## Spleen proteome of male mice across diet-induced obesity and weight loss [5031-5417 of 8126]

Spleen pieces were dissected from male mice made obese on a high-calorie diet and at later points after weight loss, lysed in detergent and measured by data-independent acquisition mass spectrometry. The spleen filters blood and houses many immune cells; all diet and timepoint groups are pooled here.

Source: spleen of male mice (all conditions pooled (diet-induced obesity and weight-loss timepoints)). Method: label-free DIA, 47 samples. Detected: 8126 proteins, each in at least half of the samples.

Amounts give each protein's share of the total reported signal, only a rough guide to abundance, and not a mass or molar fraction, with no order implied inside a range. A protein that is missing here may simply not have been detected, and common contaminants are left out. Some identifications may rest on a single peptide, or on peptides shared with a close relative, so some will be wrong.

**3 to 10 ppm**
Aagab; Aars2; Abcb11; Abcb8; Abhd11; Abraxas1; Acbd5; Accs; Acox1; Acsm2; Adam17; Afap1l2; Afg2a; Agpat4; Agt; Aim2; Akt1s1; Alg11; Alg3; Alg9.
Ankle2; Aox2; Apob; Arhgap26; Arhgap31; Arid4a; Arl6ip4; Arln; Armc5; Ascc3; Bcas3; Bckdhb; Bcr; Borcs8; Bscl2; C1galt1; C8a; Ca13; Ca5b; Casp2.
Casp9; Cav2; Cbr2; Ccdc127; Ccdc86; Ccdc88a; Ccnl2; Ccr3; Ccz1; Cd163; Cd226; Cd93; Cdc123; Cdc42se1; Cdh11; Cdh17; Cdk17; Cdyl; Cenpc; Cep43.
Cert1; Cetn3; Champ1; Chchd1; Chd2; Chd8; Chil4; Churc1; Clcn7; Col6a6; Coq6; Cox15; Crebrf; Cst7; Ctbs; Ctc1; Ctnna2; Ctso; Cttnbp2nl; Cxcl12.
Cxcr4; Cyb5r4; Dcaf5; Dcakd; Dcx; Ddx31; Decr2; Dennd1c; Derl3; Dhcr7; Dnaaf10; Dnm3; Dnph1; Dph7; Dram2; Dst; Dym; Dyrk1a; Eaf1; Ear2.
Ears2; Echdc2; Eef1akmt1; Eef1akmt2; Eef2k; Ehhadh; Eif2b2; Eif4e3; Eif4ebp1; Elf2; Enpep; Eogt; Ep400; Ercc3; Ergic2; Eri1; Eri3; Erlec1; Esf1; Etnk1.
Fam120c; Fam133b; Fbln1; Fbp1; Fbxw11; Fgl2; Fig4; Foxo1; Fyco1; Fyttd1; Gigyf2; Gins1; Glmn; Gmeb1; Gnao1; Golim4; Gp6; Gpatch8; Gpsm1; Gpx7.
Gramd2b; Grsf1; Gtf2e2; Gtf3c2; Gulp1; Haus7; Hells; Hide1; Hikeshi; Hltf; Hmg20a; Hmgn3; Icoslg; Ifnar2; Ift22; Il3ra; Ing3; Inhca; Inpp4b; Ints2.
Irag1; Irak3; Irf2bp2; Irf9; Itprip; Jund; Kalrn; Kcmf1; Kdelr2; Khnyn; Kiaa0513; Kif4; Klhl14; Kri1; Krt18; Kyat1; L2hgdh; L3hypdh; Lamb1; Ldb1.
Lilrb4a; Litaf; Lpgat1; Lrch3; Lrrfip2; Lrsam1; Lyplal1; Maob; Mapk12; Marchf7; Med10; Med16; Med17; Med20; Med24; Med8; Mettl13; Mettl16; Micall2; Micos13.
Mindy1; Minpp1; Mkrn2; Mlst8; Mlycd; Mmab; Mpg; Mrfap1; Mrpl27; Mrpl50; Mrps16; Mrps2; Mrps27; Msto1; Mtfr1l; Mtnd5; Mxra8; N4bp2l2; Naa20; Nbn.
Ncapd3; Ndufaf1; Ndufb2; Nedd1; Nemp1; Nfix; Ngdn; Nip7; Nisch; Nkiras2; Nmd3; Nmnat3; Nod1; Nr2c2; Nrgn; Nudt4; Numb; Nxn; Orai1; Otud6b.
Ig heavy chain V region 5-84 (P18525); P2rx1; Pacc1; Pafah2; Pah; Palm; Parl; Parp10; Parp2; Pbx2; Pbxip1; Pcnt; Per3; Pex14; Pex16; Pex19; Pgs1; Phyhd1; Pih1d1; Plin1.
Polr1a; Polr1f; Polr3c; Pom121; Pomp; Ppcdc; Prpf39; Psenen; Psmg4; Ptdss2; Ptpn22; UPF0688 protein C1orf174 homolog (Q80WR5); UPF0449 protein C19orf25 homolog (Q9D7E4); Qprt; Qrsl1; Rab13; Rab24; Rab30; Rab31; Rab38.
Rab4a; Rab5if; Rabggtb; Rbm34; Rbp3; Rbpms2; Rce1; Recql; Rfesd; Rflnb; Rft1; Rfx5; Rint1; Riox1; Rmc1; Rnasel; RO60; rp9; Rrp7a; Rtn4ip1.
Samsn1; Scaf4; Scarb1; Scarf2; Sdhaf2; Sema4d; Setd1a; Sgf29; Skap1; Slamf1; Slamf7; Slc16a3; Slc18a2; Slc25a17; Slc25a19; Slc25a32; Slc43a2; Slc50a1; Slc9a7; Slx9.
Smad5; Smarcal1; Smim12; Smoc2; Smpd2; Smpdl3b; Snta1; Snx15; Snx20; Sorbs3; Sra1; Ssbp2; Stk25; Stx2; Suds3; Sun1; Sytl4; Taco1; Taf12; Taf3.
Taf5l; Tapt1; Tbc1d4; Tbck; Tdp1; Thap11; Thnsl2; Tifab; Tlr2; Tm2d3; Tmed8; Tmem176b; Tmem41b; Tor1aip2; Tpst2; Trabd; Trappc10; Trim30a; Trim34a; Trip4.
Ttc27; Ttc4; Ttc9c; Tuba8; Tut1; Tyk2; U2af1l4; Ubash3a; Ubash3b; Ube2j2; Uevld; Uqcc1; Usb1; Usp19; Usp3; Vps53; Vps72; Wdfy3; Wdhd1; Wdr45b.
Wdr74; Wrnip1; Yars2; Yif1a; Zbtb7a; Zc3h12a; Zhx2.